Os04g0404800, Acetyl-coenzyme A synthetase, Oryza sativa

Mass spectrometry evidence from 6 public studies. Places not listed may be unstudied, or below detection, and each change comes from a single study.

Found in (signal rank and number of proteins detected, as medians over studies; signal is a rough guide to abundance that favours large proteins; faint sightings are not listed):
seedling | no. 560 of 4200 (1 study)
leaf | no. 1100 of 7700 (4 studies, 690 to 1300)
seed | no. 2300 of 6000 (1 study)
shoot | no. 2700 of 4300 (1 study)
shoot (Oryza sativa with Rhizoctonia solani) | no. 2700 of 4300 (1 study)

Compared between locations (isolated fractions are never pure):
seed vs leaf, in Oryza sativa: 2.4× lower (n=3)